SCAMP5 (Secretory carrier-associated membrane protein) in Sus scrofa

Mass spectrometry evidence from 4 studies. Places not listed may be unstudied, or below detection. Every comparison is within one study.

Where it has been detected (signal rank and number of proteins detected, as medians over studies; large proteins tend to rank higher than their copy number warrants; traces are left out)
- caudate nucleus | #2000 of 5100 (1 study)
- cerebral cortex | #2200 of 4600 (1 study)
- pituitary gland | #3000 of 6400 (1 study)
- pancreatic ductal organoids | #5400 of 8300 (1 study)

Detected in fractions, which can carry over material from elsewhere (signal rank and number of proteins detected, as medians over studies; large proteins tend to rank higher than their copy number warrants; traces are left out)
- gastric parietal cells, tubulovesicles | #580 of 2400 (1 study)